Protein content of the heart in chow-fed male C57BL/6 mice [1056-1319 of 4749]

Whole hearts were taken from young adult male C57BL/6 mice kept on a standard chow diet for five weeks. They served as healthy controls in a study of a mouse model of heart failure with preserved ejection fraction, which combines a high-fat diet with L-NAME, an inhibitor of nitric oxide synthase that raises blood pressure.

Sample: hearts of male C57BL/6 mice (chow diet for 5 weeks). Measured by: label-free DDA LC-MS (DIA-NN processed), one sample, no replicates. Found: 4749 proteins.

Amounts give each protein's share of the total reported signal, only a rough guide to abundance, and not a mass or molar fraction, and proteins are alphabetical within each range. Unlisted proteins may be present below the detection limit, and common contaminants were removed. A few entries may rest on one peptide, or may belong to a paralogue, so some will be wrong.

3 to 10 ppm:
symbol	accession	protein
Abce1	P61222	ATP-binding cassette sub-family E member 1
Acot9/Acot10	Q9R0X4	Acyl-coenzyme A thioesterase 9, mitochondrial
Acsf3	Q3URE1	Malonate--CoA ligase ACSF3, mitochondrial
Actr2	P61161	Actin-related protein 2
Acy1	Q99JW2	Aminoacylase-1
Acy3	Q91XE4	N-acyl-aromatic-L-amino acid amidohydrolase (carboxylate-forming)
Acyp1	P56376	Acylphosphatase-1
Ahsa1	Q8BK64	Activator of 90 kDa heat shock protein ATPase homolog 1
Alad	P10518	Delta-aminolevulinic acid dehydratase
Aldob	Q91Y97	Fructose-bisphosphate aldolase B
Ank2	Q8C8R3	Ankyrin-2
Anp32b	Q9EST5	Acidic leucine-rich nuclear phosphoprotein 32 family member B
Anxa11	P97384	Annexin A11
Anxa7	Q07076	Annexin A7
Apip	Q9WVQ5	Methylthioribulose-1-phosphate dehydratase
Apoc3	P33622	Apolipoprotein C-III
Aqp1	Q02013	Aquaporin-1
Arf5/Arf1/Arf3	P84084	ADP-ribosylation factor 5
Arl6ip5	Q8R5J9	PRA1 family protein 3
Arpc5l	Q9D898	Actin-related protein 2/3 complex subunit 5-like protein
Atp1b3	P97370	Sodium/potassium-transporting ATPase subunit beta-3
Atp6v1a	P50516	V-type proton ATPase catalytic subunit A
Atpaf1	Q811I0	ATP synthase mitochondrial F1 complex assembly factor 1
Bag2	Q91YN9	BAG family molecular chaperone regulator 2
Bag6	Q9Z1R2	Large proline-rich protein BAG6
Banf1	O54962	Barrier-to-autointegration factor
Blmh	Q8R016	Bleomycin hydrolase
Bpnt1	Q9Z0S1	3'(2'),5'-bisphosphate nucleotidase 1
Btf3	Q64152	Transcription factor BTF3
Bzw2	Q91VK1	eIF5-mimic protein 1
C4b	P01029	Complement C4-B
Camk2d	Q6PHZ2	Calcium/calmodulin-dependent protein kinase type II subunit delta
Cap1	P40124	Adenylyl cyclase-associated protein 1
Cavin3	Q91VJ2	Caveolae-associated protein 3
Cd34	Q64314	Hematopoietic progenitor cell antigen CD34
Cd47	Q61735	Leukocyte surface antigen CD47
Cdc37	Q61081	Hsp90 co-chaperone Cdc37
Chchd6	Q91VN4	MICOS complex subunit Mic25
Chchd7	Q8K2Q5	Coiled-coil-helix-coiled-coil-helix domain-containing protein 7
Chp1	P61022	Calcineurin B homologous protein 1
Ciapin1	Q8WTY4	Anamorsin
Cisd2	Q9CQB5	CDGSH iron-sulfur domain-containing protein 2
Clint1	Q99KN9	Clathrin interactor 1
Cluh	Q5SW19	Clustered mitochondria protein homolog
Cnpy2	Q9QXT0	Protein canopy homolog 2
Col5a2	Q3U962	Collagen alpha-2(V) chain
Cops4	O88544	COP9 signalosome complex subunit 4
Cpn2	Q9DBB9	Carboxypeptidase N subunit 2
Cpox	P36552	Oxygen-dependent coproporphyrinogen-III oxidase, mitochondrial
Cryz	P47199	Quinone oxidoreductase
Cse1l	Q9ERK4	Exportin-2
Csrp2	P97314	Cysteine and glycine-rich protein 2
Cst3	P21460	Cystatin-C
Cyb5b	Q9CQX2	Cytochrome b5 type B
Cystm1	Q8K353	Cysteine-rich and transmembrane domain-containing protein 1
Ddb1	Q3U1J4	DNA damage-binding protein 1
Ddx1	Q91VR5	ATP-dependent RNA helicase DDX1
Ddx17/Ddx5	Q501J6	Probable ATP-dependent RNA helicase DDX17
Ddx3y/Ddx3x/D1Pas1	Q62095	ATP-dependent RNA helicase DDX3Y
Dffa	O54786	DNA fragmentation factor subunit alpha
Dmac2l	Q9CRA7	ATP synthase subunit s, mitochondrial
Dnaaf1	Q9D2H9	Dynein axonemal assembly factor 1
Dnajb4	Q9D832	DnaJ homolog subfamily B member 4
Dpt	Q9QZZ6	Dermatopontin
Drp2/Dmd	Q05AA6	Dystrophin-related protein 2
Dsc2	P55292	Desmocollin-2
Dusp3	Q9D7X3	Dual specificity protein phosphatase 3
Dync1li1	Q8R1Q8	Cytoplasmic dynein 1 light intermediate chain 1
Echdc1	Q9D9V3	Ethylmalonyl-CoA decarboxylase
Edf1	Q9JMG1	Endothelial differentiation-related factor 1
Eftud2/Eef2	O08810	116 kDa U5 small nuclear ribonucleoprotein component
Eif1b/Eif1	Q9CXU9	Eukaryotic translation initiation factor 1b
Eif2s1	Q6ZWX6	Eukaryotic translation initiation factor 2 subunit 1
Eif3c	Q8R1B4	Eukaryotic translation initiation factor 3 subunit C
Eif5	P59325	Eukaryotic translation initiation factor 5
Eloc	P83940	Elongin-C
Emd	O08579	Emerin
Emilin1	Q99K41	EMILIN-1
Entpd1	P55772	Ectonucleoside triphosphate diphosphohydrolase 1
Epb41l2	O70318	Band 4.1-like protein 2
Epb42	P49222	Protein 4.2
Ephx1	Q9D379	Epoxide hydrolase 1
F13a1	Q8BH61	Coagulation factor XIII A chain
Fis1	Q9CQ92	Mitochondrial fission 1 protein
Fubp1	Q91WJ8	Far upstream element-binding protein 1
Fundc2	Q9D6K8	FUN14 domain-containing protein 2
Get3	O54984	ATPase GET3
Glg1	Q61543	Golgi apparatus protein 1
Glrx	Q9QUH0	Glutaredoxin-1
Gmpr	Q9DCZ1	GMP reductase 1
Gnai2	P08752	Guanine nucleotide-binding protein G(i) subunit alpha-2
Gnas	Q6R0H7	Guanine nucleotide-binding protein G(s) subunit alpha isoforms XLas
Gpx4	O70325	Phospholipid hydroperoxide glutathione peroxidase GPX4
Gstm7	Q80W21	Glutathione S-transferase Mu 7
Gstt1	Q64471	Glutathione S-transferase theta-1
Gys1	Q9Z1E4	Glycogen [starch] synthase, muscle
H2-Q10	P01898	H-2 class I histocompatibility antigen, Q10 alpha chain
H2az1/H2az2	P0C0S6	Histone H2A.Z
Hccs	P53702	Holocytochrome c-type synthase
Hdlbp	Q8VDJ3	Vigilin
Hmgb2/Hmgb1	P30681	High mobility group protein B2
Hmgn2	P09602	Non-histone chromosomal protein HMG-17
Hnrnph1	O35737	Heterogeneous nuclear ribonucleoprotein H
Hnrnpl	Q8R081	Heterogeneous nuclear ribonucleoprotein L
Hprt1	P00493	Hypoxanthine-guanine phosphoribosyltransferase
Hspa4l	P48722	Heat shock 70 kDa protein 4L
Impa1	O55023	Inositol monophosphatase 1
Inmt	P40936	Indolethylamine N-methyltransferase
Iqgap1	Q9JKF1	Ras GTPase-activating-like protein IQGAP1
Itih1	Q61702	Inter-alpha-trypsin inhibitor heavy chain H1
Kif5b	Q61768	Kinesin-1 heavy chain
Krt19	P19001	Keratin, type I cytoskeletal 19
Ksr2	Q3UVC0	Kinase suppressor of Ras 2
L2hgdh	Q91YP0	L-2-hydroxyglutarate dehydrogenase, mitochondrial
Lama4	P97927	Laminin subunit alpha-4
Lamc3/Lamc1	Q9R0B6	Laminin subunit gamma-3
Ldhd	Q7TNG8	Probable D-lactate dehydrogenase, mitochondrial
Limch1	Q3UH68	LIM and calponin homology domains-containing protein 1
Lpp	Q8BFW7	Lipoma-preferred partner homolog
Lrrc59	Q922Q8	Leucine-rich repeat-containing protein 59
Lypla2	Q9WTL7	Acyl-protein thioesterase 2
Lyrm4	Q8K215	LYR motif-containing protein 4
Lyrm7	Q9DA03	Complex III assembly factor LYRM7
Map7d1	A2AJI0	MAP7 domain-containing protein 1
Marcks	P26645	Myristoylated alanine-rich C-kinase substrate
Mavs	Q8VCF0	Mitochondrial antiviral-signaling protein
Mcam	Q8R2Y2	Cell surface glycoprotein MUC18
Mecp2	Q9Z2D6	Methyl-CpG-binding protein 2
Metap2	O08663	Methionine aminopeptidase 2
Mfap5	Q9QZJ6	Microfibrillar-associated protein 5
Mpp1	P70290	55 kDa erythrocyte membrane protein
Mrpl40	Q9Z2Q5	Large ribosomal subunit protein mL40
Mrps22	Q9CXW2	Small ribosomal subunit protein mS22
Mrps31	Q61733	Small ribosomal subunit protein mS31
Mt-Cyb	P00158	Cytochrome b
mt-Nd3	P03899	NADH-ubiquinone oxidoreductase chain 3
Mtfr1l	Q9CWE0	Mitochondrial fission regulator 1-like
Mtres1	Q9CQF4	Mitochondrial transcription rescue factor 1
Mtx1	P47802	Metaxin-1
Myl9	Q9CQ19	Myosin regulatory light polypeptide 9
Myo1c	Q9WTI7	Unconventional myosin-Ic
Nap1l1	P28656	Nucleosome assembly protein 1-like 1
Ndufa1	O35683	NADH dehydrogenase [ubiquinone] 1 alpha subcomplex subunit 1
Nherf2	Q9JHL1	Na(+)/H(+) exchange regulatory cofactor NHE-RF2
Nit1	Q8VDK1	Deaminated glutathione amidase
Nudc	O35685	Nuclear migration protein nudC
Nudt2	P56380	Bis(5'-nucleosyl)-tetraphosphatase [asymmetrical]
Nudt7	Q99P30	Peroxisomal coenzyme A diphosphatase NUDT7
Nup85	Q8R480	Nuclear pore complex protein Nup85
Oplah	Q8K010	5-oxoprolinase
Oxld1	Q9CR10	Oxidoreductase-like domain-containing protein 1
Oxsm	Q9D404	3-oxoacyl-[acyl-carrier-protein] synthase, mitochondrial
Pa2g4	P50580	Proliferation-associated protein 2G4
Pafah1b1	P63005	Platelet-activating factor acetylhydrolase IB subunit beta
Paics	Q9DCL9	Bifunctional phosphoribosylaminoimidazole carboxylase/phosphoribosylaminoimidazole succinocarboxamide synthetase
Palld	Q9ET54	Palladin
Pam16	Q9CQV1	Mitochondrial import inner membrane translocase subunit TIM16
Parvb	Q9ES46	Beta-parvin
Pdia4	P08003	Protein disulfide-isomerase A4
Pdp1	Q3UV70	[Pyruvate dehydrogenase [acetyl-transferring]]-phosphatase 1, mitochondrial
Pea15	Q62048	Astrocytic phosphoprotein PEA-15
Pfdn2	O70591	Prefoldin subunit 2
Pfdn6	Q03958	Prefoldin subunit 6
Pfkl/Pfkm	P12382	ATP-dependent 6-phosphofructokinase, liver type
Pls3	Q99K51	Plastin-3
Pm20d2	A3KG59	Xaa-Arg dipeptidase
Pnpo	Q91XF0	Pyridoxine-5'-phosphate oxidase
Pon1	P52430	Serum paraoxonase/arylesterase 1
Por	P37040	NADPH--cytochrome P450 reductase
Ppm1b	P36993	Protein phosphatase 1B
Ppp1cc/Ppp1cb/Ppp1ca	P63087	Serine/threonine-protein phosphatase PP1-gamma catalytic subunit
Ppp1r2	Q9DCL8	Protein phosphatase inhibitor 2
Ppp2r5a	Q6PD03	Serine/threonine-protein phosphatase 2A 56 kDa regulatory subunit alpha isoform
Prkar2a	P12367	cAMP-dependent protein kinase type II-alpha regulatory subunit
Prkcsh	O08795	Glucosidase 2 subunit beta
Psma3	O70435	Proteasome subunit alpha type-3
Psma7	Q9Z2U0	Proteasome subunit alpha type-7
Psmb4	P99026	Proteasome subunit beta type-4
Psmc5	P62196	26S proteasome regulatory subunit 8
Psmd1	Q3TXS7	26S proteasome non-ATPase regulatory subunit 1
Psmd4	O35226	26S proteasome non-ATPase regulatory subunit 4
Psmd6	Q99JI4	26S proteasome non-ATPase regulatory subunit 6
Psmd8	Q9CX56	26S proteasome non-ATPase regulatory subunit 8
Psmd9	Q9CR00	26S proteasome non-ATPase regulatory subunit 9
Ptgis	O35074	Prostacyclin synthase
Pyurf	Q9D1C3	Protein preY, mitochondrial
Rab10	P61027	Ras-related protein Rab-10
Rab14	Q91V41	Ras-related protein Rab-14
Rab18	P35293	Ras-related protein Rab-18
Rab6b/Rab6a	P61294	Ras-related protein Rab-6B
Rac1	P63001	Ras-related C3 botulinum toxin substrate 1
Ranbp1	P34022	Ran-specific GTPase-activating protein
Rbm3	O89086	RNA-binding protein 3
Rbp1	Q00915	Retinol-binding protein 1
Rbp4	Q00724	Retinol-binding protein 4
Rnf114	Q9ET26	E3 ubiquitin-protein ligase RNF114
Rnpep	Q8VCT3	Aminopeptidase B
Rpl10a	P53026	Large ribosomal subunit protein uL1
Rpl11	Q9CXW4	Large ribosomal subunit protein uL5
Rpl15	Q9CZM2	Large ribosomal subunit protein eL15
Rpl18	P35980	Large ribosomal subunit protein eL18
Rpl26	P61255	Large ribosomal subunit protein uL24
Rpl27a	P14115	Large ribosomal subunit protein uL15
Rpl5	P47962	Large ribosomal subunit protein uL18
Rpl7a	P12970	Large ribosomal subunit protein eL8
Rpl8	P62918	Large ribosomal subunit protein uL2
Rplp0	P14869	Large ribosomal subunit protein uL10
Rpn1	Q91YQ5	Dolichyl-diphosphooligosaccharide--protein glycosyltransferase subunit 1
Rps13	P62301	Small ribosomal subunit protein uS15
Rps14	P62264	Small ribosomal subunit protein uS11
Rps15	P62843	Small ribosomal subunit protein uS19
Rps5	P97461	Small ribosomal subunit protein uS7
Rps6	P62754	Small ribosomal subunit protein eS6
Rps7	P62082	Small ribosomal subunit protein eS7
Rps8	P62242	Small ribosomal subunit protein eS8
Rras	P10833	Ras-related protein R-Ras
Rtn3	Q9ES97	Reticulon-3
Rtn4	Q99P72	Reticulon-4
RTRAF	Q9CQE8	RNA transcription, translation and transport factor protein
Sarnp	Q9D1J3	SAP domain-containing ribonucleoprotein
Sars1	P26638	Serine--tRNA ligase, cytoplasmic
Scarb2	O35114	Lysosome membrane protein 2
Sco1	Q5SUC9	Protein SCO1 homolog, mitochondrial
Septin7	O55131	Septin-7
Serpina6	Q06770	Corticosteroid-binding globulin
Sfpq	Q8VIJ6	Splicing factor, proline- and glutamine-rich
Sgcd	P82347	Delta-sarcoglycan
Sgta	Q8BJU0	Small glutamine-rich tetratricopeptide repeat-containing protein alpha
Sh3bgrl	Q9JJU8	Adapter Sh3bgrl
Sh3bgrl3	Q91VW3	SH3 domain-binding glutamic acid-rich-like protein 3
Slc16a7	O70451	Monocarboxylate transporter 2
Slc25a42	Q8R0Y8	Mitochondrial coenzyme A transporter SLC25A42
Smtn	Q921U8	Smoothelin
Snap23	O09044	Synaptosomal-associated protein 23
Sncg	Q9Z0F7	Gamma-synuclein
Snx3	O70492	Sorting nexin-3
Speg	Q62407	Striated muscle-specific serine/threonine-protein kinase
Srsf1	Q6PDM2	Serine/arginine-rich splicing factor 1
Srsf3	P84104	Serine/arginine-rich splicing factor 3
Ssr1	Q9CY50	Translocon-associated protein subunit alpha
Stx12	Q9ER00	Syntaxin-12
Sumo3/Sumo2	Q9Z172	Small ubiquitin-related modifier 3
Tlr13	Q6R5N8	Toll-like receptor 13
Tma7	Q8K003	Translation machinery-associated protein 7
Tmem65	Q4VAE3	Transmembrane protein 65
Tnks1bp1	P58871	182 kDa tankyrase-1-binding protein
Tom1l2	Q5SRX1	TOM1-like protein 2
Tor1aip1	Q921T2	Torsin-1A-interacting protein 1
Trip10	Q8CJ53	Cdc42-interacting protein 4
Ttc38	A3KMP2	Tetratricopeptide repeat protein 38
Txndc12	Q9CQU0	Thioredoxin domain-containing protein 12
Txnrd1	Q9JMH6	Thioredoxin reductase 1, cytoplasmic
Ube2m	P61082	NEDD8-conjugating enzyme Ubc12
Ube2t/Ube2n	Q9CQ37	Ubiquitin-conjugating enzyme E2 T
Ubl4a	P21126	Ubiquitin-like protein 4A
Uchl3	Q9JKB1	Ubiquitin carboxyl-terminal hydrolase isozyme L3
Ucp1	P12242	Mitochondrial brown fat uncoupling protein 1
Uqcc2	Q9CQY6	Ubiquinol-cytochrome c reductase complex assembly factor 2
Uroc1	Q8VC12	Urocanate hydratase
Vbp1	P61759	Prefoldin subunit 3
Vps29	Q9QZ88	Vacuolar protein sorting-associated protein 29
Wars1	P32921	Tryptophan--tRNA ligase, cytoplasmic
Yars1	Q91WQ3	Tyrosine--tRNA ligase, cytoplasmic
Ybx3/Ybx2/Ybx1	Q9JKB3	Y-box-binding protein 3